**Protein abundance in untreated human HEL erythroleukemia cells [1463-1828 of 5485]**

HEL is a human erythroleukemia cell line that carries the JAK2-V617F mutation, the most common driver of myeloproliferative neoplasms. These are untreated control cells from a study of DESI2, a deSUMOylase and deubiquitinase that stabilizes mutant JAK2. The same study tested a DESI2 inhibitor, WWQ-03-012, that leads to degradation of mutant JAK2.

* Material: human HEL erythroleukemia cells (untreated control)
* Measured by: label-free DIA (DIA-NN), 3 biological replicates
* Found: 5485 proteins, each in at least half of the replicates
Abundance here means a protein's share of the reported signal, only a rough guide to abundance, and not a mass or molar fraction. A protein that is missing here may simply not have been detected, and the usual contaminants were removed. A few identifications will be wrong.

Gene	Protein id	Amount (%)
TRAPPC11	Q7Z392	0.012
ALDH18A1	P54886	0.012
GALK1	P51570	0.012
DHX30	Q7L2E3	0.012
MIEN1	Q9BRT3	0.012
RIF1	Q5UIP0	0.012
UBE2V1	Q13404	0.012
CRYZ	Q08257	0.012
TNPO3	Q9Y5L0	0.012
IVD	P26440	0.012
RENBP	P51606	0.012
PLGRKT	Q9HBL7	0.012
RMDN3	Q96TC7	0.012
NUDT5	Q9UKK9	0.012
RAD23A	P54725	0.012
NUDT3	O95989	0.012
METAP1	P53582	0.012
DSTN	P60981	0.012
PPP1R7	Q15435	0.012
VPS29	Q9UBQ0	0.012
CDC73	Q6P1J9	0.012
GET3	O43681	0.012
PSMG1	O95456	0.012
CLPB	Q9H078	0.012
IRF2BP2	Q7Z5L9	0.012
PREP	P48147	0.012
MYCBP	Q99417	0.012
SPTBN1	Q01082	0.012
ZNF428	Q96B54	0.012
DHCR7	Q9UBM7	0.012
TAF15	Q92804	0.012
ACOX1	Q15067	0.012
DDX42	Q86XP3	0.012
AGK	Q53H12	0.012
MYO1G	B0I1T2	0.012
CTSA	P10619	0.012
STT3B	Q8TCJ2	0.012
CCDC51	Q96ER9	0.012
UPF1	Q92900	0.012
DCTN1	Q14203	0.012
HS2ST1	Q7LGA3	0.012
EIF2B4	Q9UI10	0.012
PTRHD1	Q6GMV3	0.012
PRMT5	O14744	0.012
UMPS	P11172	0.012
ACSM3	Q53FZ2	0.012
COX20	Q5RI15	0.012
UQCRC2	P22695	0.012
NUP35	Q8NFH5	0.012
BRK1	Q8WUW1	0.012
RUNX1	Q01196	0.012
HADH	Q16836	0.012
ARHGAP1	Q07960	0.012
PTBP3	O95758	0.012
RCN1	Q15293	0.012
C4A	P0C0L4	0.012
ATP1B1	P05026	0.011
THUMPD1	Q9NXG2	0.011
KRI1	Q8N9T8	0.011
UNC45A	Q9H3U1	0.011
ISOC2	Q96AB3	0.011
TPMT	P51580	0.011
ELOVL1	Q9BW60	0.011
DCTN3	O75935	0.011
BCCIP	Q9P287	0.011
HEL-S-90n	V9HWJ5	0.011
UNC13D	Q70J99	0.011
NDUFS7	O75251	0.011
ZFP36L2	P47974	0.011
ABI1	Q8IZP0	0.011
BOP1	Q14137	0.011
GALE	Q14376	0.011
ACAD9	Q9H845	0.011
NAA10	P41227	0.011
WDR48	Q8TAF3	0.011
COPS3	Q9UNS2	0.011
ARPC5	O15511	0.011
METTL1	Q9UBP6	0.011
EIF2B3	Q9NR50	0.011
RTCA	O00442	0.011
ANXA11	P50995	0.011
RBM12	Q9NTZ6	0.011
SHPK	Q9UHJ6	0.011
SLC35A4	L0R6Q1	0.011
EPS15	P42566	0.011
NOL6	Q9H6R4	0.011
CASP3	P42574	0.011
ACSL3	O95573	0.011
LAGE3	Q14657	0.011
TIMM8B	Q9Y5J9	0.011
PPIL4	Q8WUA2	0.011
UQCR10	Q9UDW1	0.011
LIG1	P18858	0.011
MDN1	Q9NU22	0.011
NOP14	P78316	0.011
PAIP1	Q9H074	0.011
NFS1	Q9Y697	0.011
GSN	P06396	0.011
VPS13C	Q709C8	0.011
TCERG1	O14776	0.011
GALNT2	Q10471	0.011
PUM1	Q14671	0.011
PCLAF	Q15004	0.011
CPOX	P36551	0.011
CARS1	P49589	0.011
EEF1E1	O43324	0.011
SPOUT1	Q5T280	0.011
EPS15L1	Q9UBC2	0.011
SCYL2	Q6P3W7	0.011
FNTB	P49356	0.011
NOP16	Q9Y3C1	0.011
AARSD1	Q9BTE6	0.011
DHX16	O60231	0.011
WDR18	Q9BV38	0.011
PDHB	P11177	0.011
UFM1	P61960	0.011
SRPRB	Q9Y5M8	0.011
PLRG1	O43660	0.011
PSME4	Q14997	0.011
NSA2	O95478	0.011
COA7	Q96BR5	0.011
LSS	P48449	0.011
RO60	P10155	0.011
SEC62	Q99442	0.011
OPA1	O60313	0.011
NUDCD1	Q96RS6	0.011
ARPC1B	O15143	0.011
ENAH	Q8N8S7	0.011
AMPD2	Q01433	0.011
CPNE1	Q99829	0.011
TMX2	Q9Y320	0.011
ITGB1	P05556	0.011
WASF2	Q9Y6W5	0.011
KIF5B	P33176	0.011
GTF2B	Q00403	0.011
NDUFAF4	Q9P032	0.011
SMARCA2	P51531	0.011
CASP6	P55212	0.011
NPTN	Q9Y639	0.011
MTHFD1L	Q6UB35	0.011
KLC1	Q07866	0.011
FHL3	Q13643	0.011
GFM1	Q96RP9	0.011
PMVK	Q15126	0.011
MRPS5	P82675	0.011
CSTF3	Q12996	0.011
SNX5	Q9Y5X3	0.011
TIMM44	O43615	0.011
GATAD2B	Q8WXI9	0.011
PDCD6	O75340	0.011
RCOR3	Q9P2K3	0.011
SMARCC1	Q92922	0.011
HSD17B12	Q53GQ0	0.011
CCAR1	Q8IX12	0.011
DMTN	Q08495	0.011
ENOPH1	Q9UHY7	0.011
ECHDC1	Q9NTX5	0.011
NUP210	Q8TEM1	0.011
PELP1	Q8IZL8	0.011
PDAP1	Q13442	0.011
HTRA2	O43464	0.011
USP39	Q53GS9	0.011
QKI	Q96PU8	0.011
PSMB7	Q99436	0.011
KPNA1	P52294	0.011
BID	P55957	0.011
HK2	P52789	0.011
TOP2B	Q02880	0.011
XPNPEP1	Q9NQW7	0.011
NUP85	Q9BW27	0.011
HGH1	Q9BTY7	0.011
CELF2	O95319	0.011
ADSL	P30566	0.011
BZW2	Q9Y6E2	0.011
KPNA4	O00629	0.011
TMEM9	Q9P0T7	0.011
AGPAT5	Q9NUQ2	0.011
BTF3L4	Q96K17	0.011
GIGYF2	Q6Y7W6	0.011
RAB31	Q13636	0.011
TOR1AIP1	Q5JTV8	0.011
MRPS26	Q9BYN8	0.011
TTC27	Q6P3X3	0.011
UBE2T	Q9NPD8	0.011
GP9	P14770	0.011
GCA	P28676	0.011
ECPAS	Q5VYK3	0.011
GPS1	Q13098	0.011
DDX51	Q8N8A6	0.011
PFKM	P08237	0.01
MIA3	Q5JRA6	0.01
TRIM25	Q14258	0.01
MACROD1	Q9BQ69	0.01
USP14	P54578	0.01
EPB41L2	O43491	0.01
SERF2	P84101	0.01
YOD1	Q5VVQ6	0.01
CLVS2	Q5SYC1	0.01
CDK11B	P21127	0.01
TECR	Q9NZ01	0.01
NDUFA5	Q16718	0.01
HMGCS1	Q01581	0.01
C11orf98	E9PRG8	0.01
NDUFS3	O75489	0.01
PTPN11	Q06124	0.01
HSPA4L	O95757	0.01
PSPH	P78330	0.01
OSTF1	Q92882	0.01
SNRPD1	P62314	0.01
ACADVL	P49748	0.01
NDUFV2	P19404	0.01
YY1	P25490	0.01
MAN2A1	Q16706	0.01
TTLL12	Q14166	0.01
ALDH9A1	P49189	0.01
LUM	P51884	0.01
BCAT1	P54687	0.01
ARID1A	O14497	0.01
LAMTOR4	Q0VGL1	0.01
FTSJ3	Q8IY81	0.01
TMEM214	Q6NUQ4	0.01
CCNK	O75909	0.01
AIFM1	O95831	0.01
PPM1F	P49593	0.01
RRBP1	Q9P2E9	0.01
DNAJA3	Q96EY1	0.01
THOC2	Q8NI27	0.01
TIMM10	P62072	0.01
TIPRL	O75663	0.01
MRPL23	Q16540	0.01
CZIB	Q9NWV4	0.01
SHMT1	P34896	0.01
KIF2A	O00139	0.01
NIBAN1	Q9BZQ8	0.01
TEX264	Q9Y6I9	0.01
SLC29A1	Q99808	0.01
NSDHL	Q15738	0.01
IGF2BP2	Q9Y6M1	0.01
ZNF207	O43670	0.01
SNX6	Q9UNH7	0.01
RBM22	Q9NW64	0.01
AP2M1	Q96CW1	0.01
GTF2F1	P35269	0.01
SUPT5H	O00267	0.01
SUCLA2	Q9P2R7	0.01
DDX24	Q9GZR7	0.01
KDM4B	O94953	0.01
AUP1	Q9Y679	0.01
HEBP1	Q9NRV9	0.01
ATP6V0D1	P61421	0.01
XPOT	O43592	0.01
FAM162A	Q96A26	0.01
DHRS7	Q9Y394	0.01
TBRG4	Q969Z0	0.01
MRPS6	P82932	0.01
FNTA	P49354	0.01
FKBP2	P26885	0.01
SLC25A12	O75746	0.01
PRRC2A	P48634	0.01
PPP3CA	Q08209	0.01
ADAR	P55265	0.01
PSMD5	Q16401	0.01
NAE1	Q13564	0.01
NAMPT	P43490	0.01
PPIL3	Q9H2H8	0.01
DFFA	O00273	0.01
SEC11C	Q9BY50	0.01
PCF11	O94913	0.01
H1-3	P16402	0.0099
HERC2	O95714	0.0099
NDUFAF3	Q9BU61	0.0099
RPL37	P61927	0.0099
CD151	P48509	0.0099
ANXA4	P09525	0.0099
MDC1	Q14676	0.0099
PNPO	Q9NVS9	0.0099
TATDN1	Q6P1N9	0.0099
RELA	Q04206	0.0099
GEMIN5	Q8TEQ6	0.0099
ALDH1B1	P30837	0.0099
BYSL	Q13895	0.0099
MYG1	Q9HB07	0.0099
MAP1B	P46821	0.0099
MCTS1	Q9ULC4	0.0099
TSPAN3	O60637	0.0099
WNK1	Q9H4A3	0.0099
NCLN	Q969V3	0.0098
EHD4	Q9H223	0.0098
NCBP2	P52298	0.0098
NELFA	Q9H3P2	0.0098
CAPG	P40121	0.0098
STRN	O43815	0.0098
RAB18	Q9NP72	0.0098
VAMP8	Q9BV40	0.0098
NIPSNAP1	Q9BPW8	0.0098
LAMTOR5	O43504	0.0098
YARS2	Q9Y2Z4	0.0098
SEC24C	P53992	0.0098
POLR1C	O15160	0.0098
NUP98	P52948	0.0098
RCN3	Q96D15	0.0098
STAM	Q92783	0.0097
COPS4	Q9BT78	0.0097
NCBP1	Q09161	0.0097
TPD52L2	O43399	0.0097
NDUFB3	O43676	0.0097
GP1BA	P07359	0.0097
ALG5	Q9Y673	0.0097
MORF4L2	Q15014	0.0097
PAXBP1	Q9Y5B6	0.0097
LEMD2	Q8NC56	0.0097
EIF2B1	Q14232	0.0097
MOB4	Q9Y3A3	0.0097
HEXIM1	O94992	0.0097
PDXK	O00764	0.0097
PPIG	Q13427	0.0096
ZCCHC8	Q6NZY4	0.0096
DCUN1D1	Q96GG9	0.0096
COPS8	Q99627	0.0096
HEMGN	Q9BXL5	0.0096
GDPD1	Q8N9F7	0.0096
IDI1	Q13907	0.0096
CMPK2	Q5EBM0	0.0096
CNOT2	Q9NZN8	0.0096
PPP1R12A	O14974	0.0096
SNRNP40	Q96DI7	0.0096
PPP1R14B	Q96C90	0.0096
COPS6	Q7L5N1	0.0095
TM9SF3	Q9HD45	0.0095
SLC25A13	Q9UJS0	0.0095
GTF2I	P78347	0.0095
PNPT1	Q8TCS8	0.0095
RBBP5	Q15291	0.0095
ROMO1	P60602	0.0095
CREB1	P16220	0.0095
SPAG9	O60271	0.0095
PFKL	P17858	0.0095
CCNB1	P14635	0.0095
NMNAT1	Q9HAN9	0.0095
PDCD4	Q53EL6	0.0095
IMP4	Q96G21	0.0095
LRRFIP1	Q32MZ4	0.0094
DRAP1	Q14919	0.0094
RUFY1	Q96T51	0.0094
SDCBP	O00560	0.0094
MAP1LC3B2/MAP1LC3B	A6NCE7	0.0094
RAB6A	P20340	0.0094
PRPF38B	Q5VTL8	0.0094
PPIE	Q9UNP9	0.0094
NIPSNAP2	O75323	0.0094
ACO1	P21399	0.0094
NUP107	P57740	0.0094
PUS1	Q9Y606	0.0094
NUP58	Q9BVL2	0.0094
TSNAX	Q99598	0.0094
PLAA	Q9Y263	0.0094
PWP1	Q13610	0.0094
SFXN2	Q96NB2	0.0094
PER3	P56645	0.0093
TMCO1	Q9UM00	0.0093
USO1	O60763	0.0093
POLR1D	P0DPB6	0.0093
TMED2	Q15363	0.0093
PITPNB	P48739	0.0093
CELF1	Q92879	0.0093
CLPP	Q16740	0.0093